## Pde6d – Retinal rod rhodopsin-sensitive cGMP 3',5'-cyclic phosphodiesterase subunit delta, Rattus norvegicus [D3ZRD3]

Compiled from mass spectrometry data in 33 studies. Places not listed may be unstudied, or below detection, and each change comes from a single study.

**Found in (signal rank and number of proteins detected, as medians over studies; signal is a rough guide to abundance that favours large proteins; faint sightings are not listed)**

  cultured neuronal cells | #1500 of 6300 (1 study)
  spermatocytes | #1300 of 4300 (1 study)
  spermatids | #1300 of 4200 (1 study)
  trigeminal ganglion | #1600 of 4800 (1 study)
  cerebral cortex | #1500 of 3900 (1 study)
  PC12 cells | #1600 of 3900 (1 study)
  testis | #1700 of 4400 (2 studies, 1400 to 2000)
  hippocampus | #2000 of 4800 (5 studies, 1400 to 5400)
  astrocytes | #1800 of 3700 (1 study)
  lung | #2800 of 7600 (2 studies, 2600 to 3100)
  medial amygdala | #2400 of 4500 (1 study)
  spinal cord | #2900 of 6700 (2 studies, 2600 to 3200)
  NR8383 cells | #2900 of 6000 (1 study)
  frontal cortex | #2900 of 5800 (2 studies, 1400 to 4400)
  kidney tubules | #3200 of 5900 (1 study)
  neurointermediate lobe of pituitary | #3700 of 7800 (1 study)
  bone marrow mesenchymal stromal cells | #3800 of 7300 (1 study)
  cortical neurons | #3000 of 4700 (1 study)
  heart | #3000 of 4500 (4 studies, 2800 to 3400)
  INS-1E cells | #5000 of 10000 (1 study)
  primitive heart tube | #4300 of 7100 (1 study)
  left atrium | #3900 of 5600 (1 study)
  kidney | #4700 of 7300 (3 studies, 3400 to 5000)
  heart primordium | #4700 of 7200 (1 study)

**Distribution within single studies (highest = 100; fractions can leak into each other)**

  testis 100, lung 40, skeletal muscle 35, kidney 26
  fractions of INS-1E cells: cytoplasm 100, whole 39, nucleus 25, membranes 8

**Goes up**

  7-day myotubes vs undifferentiated myoblasts [membrane-enriched fraction of rat L6 myoblast cell line differentiated into myotubes]: 1.5x (n=3)

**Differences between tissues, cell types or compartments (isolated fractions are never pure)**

  cytoplasm vs total lysate [Rattus norvegicus INS-1E cells]: 1.8x higher (n=3)
  membrane fraction vs total lysate [Rattus norvegicus INS-1E cells]: 6.2x lower (n=3)
  nucleus vs total lysate [Rattus norvegicus INS-1E cells]: 1.7x lower (n=3)
  testis vs kidney [Rattus norvegicus]: 4x higher (n=4)